Title: CDH2, Cadherin-2, Bos taurus

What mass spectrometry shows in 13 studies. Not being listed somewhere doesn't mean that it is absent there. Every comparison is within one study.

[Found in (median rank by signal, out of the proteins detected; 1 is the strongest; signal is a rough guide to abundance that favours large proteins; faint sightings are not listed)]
• long bone: no. 47 of 90 (1 study)
• arcuate nucleus: no. 640 of 4300 (1 study)
• vitreous humor: no. 370 of 1200 (1 study)
• testis: no. 980 of 4400 (1 study)
• granulosa cells: no. 1300 of 4100 (1 study)
• cumulus cells: no. 950 of 2100 (1 study)
• myoblasts: no. 1600 of 4800 (1 study)
• anterior pituitary: no. 1500 of 3800 (1 study)
• kidney: no. 2100 of 5200 (1 study)
• MDBK cells: no. 1900 of 3100 (1 study)
• MDBK cells (Bos taurus with Caprine alphaherpesvirus 1): no. 2000 of 3100 (1 study)

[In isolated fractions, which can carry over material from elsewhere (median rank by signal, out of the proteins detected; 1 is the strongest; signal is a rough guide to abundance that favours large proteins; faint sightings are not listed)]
• lens cortex, insoluble fraction: no. 52 of 1200 (1 study)
• bone, hydroxylamine extract: no. 85 of 410 (1 study)
• rod outer segments, membranes: no. 250 of 2900 (1 study)
• bone, guanidine HCl extract: no. 130 of 620 (1 study)

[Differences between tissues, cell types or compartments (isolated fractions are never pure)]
• outer cortex region 2 vs inner cortex [insoluble fraction of lens cortex fiber cells from bovine lenses]: 1.5-fold higher (n=4)